**A0A3Q2U7L8, Ig-like domain-containing protein, Gallus gallus**

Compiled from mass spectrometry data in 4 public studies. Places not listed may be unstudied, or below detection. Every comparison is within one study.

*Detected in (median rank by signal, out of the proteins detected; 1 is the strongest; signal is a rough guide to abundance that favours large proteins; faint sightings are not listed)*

blood plasma; #110 of 160 (1 study)
midbrain; #1900 of 5800 (1 study)
bursa of Fabricius (Gallus gallus with Reticuloendotheliosis virus); #3900 of 5600 (1 study)

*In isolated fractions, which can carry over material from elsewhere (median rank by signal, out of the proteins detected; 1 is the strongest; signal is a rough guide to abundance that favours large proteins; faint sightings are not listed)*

egg yolk, extracellular vesicles; #85 of 490 (1 study)